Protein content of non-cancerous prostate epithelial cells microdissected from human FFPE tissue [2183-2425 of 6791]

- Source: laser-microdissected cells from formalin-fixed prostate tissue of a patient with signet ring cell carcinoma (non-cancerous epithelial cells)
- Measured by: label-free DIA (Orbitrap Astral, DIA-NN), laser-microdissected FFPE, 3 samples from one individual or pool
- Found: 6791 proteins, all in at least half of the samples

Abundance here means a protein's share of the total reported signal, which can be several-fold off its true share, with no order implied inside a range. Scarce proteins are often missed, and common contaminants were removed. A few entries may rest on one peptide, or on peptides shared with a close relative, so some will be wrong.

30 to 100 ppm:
- A2M
- ABCC4
- ABHD16A
- ACSM3
- AIP
- ALCAM
- ANP32E
- APOD
- APOL2
- APPL1
- ASF1A
- ATP8A1
- B4GAT1
- BAZ1A
- BCAS2
- BPGM
- C11orf68
- CAB39
- CARS1
- CBR4
- CBX1
- CHCHD6
- CHMP3
- CHMP4A
- CIAPIN1
- CKMT1A
- CLCN5
- COL9A1
- COPS2
- COX7C
- CPD
- CPPED1
- CRKL
- CSTF3
- CTBS
- CUL1
- CUL3
- CUL4A
- CYP20A1
- DCTN4
- DENR
- DERL2
- DES
- DIAPH1
- DMXL1
- DRG2
- DUSP23
- ECHDC1
- ECHDC3
- EHD2
- EIF1AY/EIF1AX
- EIF2B2
- EIF2B4
- EIF4G2
- EIF5B
- ELOVL7
- ELP1
- EMC2
- EML4
- EPB41L1
- EXOC3
- EXOC4
- FBLN5
- FBP2
- FBXL12
- FBXL8
- FKBP8
- FUT3
- FUT6
- GCC2
- GGA2
- GGPS1
- GLRX
- GLYR1
- GMFB
- GNAQ
- GOLGA3
- GOSR2
- GPX4
- GSTM2
- GSTT2B
- GSTZ1
- GYS1
- H2AC4
- HARS2
- HELZ2
- HGD
- HGS
- HS1BP3
- HYI
- IDE
- IGHV4-61/IGHV4-39/IGHV4-59/…
- IGKV3D-20
- IK
- ILK
- IMPA1
- IPO4
- IRF9
- ISCA2
- ITFG1
- ITGA2
- ITGAV
- ITIH2
- ITPK1
- KNG1
- KPNA3
- KPNA6
- KYAT3
- LAD1
- LETM1
- LGALSL
- LIG3
- LLGL2
- LRRFIP2
- LSM2
- LSM7
- MAGOHB
- MAP2K1
- MAP2K2
- MFN2
- MGST3
- MMAB
- MPI
- MRPL17
- MRPL22
- MRPL43
- MRPS18A
- MRPS24
- MRPS6
- MT-ND5
- MTAP
- MTREX
- MTX2
- NADSYN1
- NAP1L1
- NCBP1
- NDUFA12
- NDUFAF3
- NDUFB2
- NDUFV3
- NECAP2
- NFU1
- NHLRC2
- NPLOC4
- NRCAM
- NSUN2
- NUDT2
- NUP88
- NUP98
- ODR4
- OGFR
- PBXIP1
- PCNP
- PDCD5
- PDHX
- PFDN6
- PHPT1
- PITPNB
- PLA2G2A
- PNPO
- POLDIP2
- POLR2C
- POLR2E
- POLR2H
- PON2
- PPIH
- PPP1R12A
- PPP2R5A
- PRKAG1
- PRKG2
- PRPF31
- PRPF38B
- PRUNE2
- PSMB10
- PTCD3
- PTGFRN
- PXMP4
- RAE1
- RANGAP1
- RBBP9
- RBM17
- RELCH
- RETSAT
- RHOT2
- RNF213
- RP2
- RPRD1A
- RPRD1B
- RTCA
- SC5D
- SCAMP3
- SELENOO
- SEPHS2
- SF3A2
- SHTN1
- SIGIRR
- SKIC3
- SLC30A7
- SLCO2A1
- SNAP25
- SNRNP40
- SNX18
- SORL1
- STING1
- STUB1
- STX8
- TAP2
- TAPT1
- TBC1D17
- TBL2
- TCEA1
- TCOF1
- TECTA
- TESK2
- TIMM44
- TLN2
- TM9SF1
- TMEM165
- TMEM87A
- TMX3
- TOMM40
- TOR1A
- TRAM1
- TRIQK
- TTC1
- TTC3
- UBA6
- UBASH3B
- UBE2L6
- UCHL1
- UMPS
- UNC45A
- VCAN
- VPS33A
- VPS33B
- VWA1
- VWA5B2
- WARS1
- WDR18
- XPNPEP1
- YLPM1
- ZFPL1
- ZFR